# PSMG3 (Uncharacterized protein), Gallus gallus

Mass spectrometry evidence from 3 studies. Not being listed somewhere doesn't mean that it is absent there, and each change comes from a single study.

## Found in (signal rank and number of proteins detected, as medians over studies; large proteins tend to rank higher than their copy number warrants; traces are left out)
* DT40 cells; no. 2900 of 6100 (1 study)
* midbrain; no. 3500 of 5800 (1 study)
* chondrogenic micromass culture; no. 3600 of 5900 (1 study)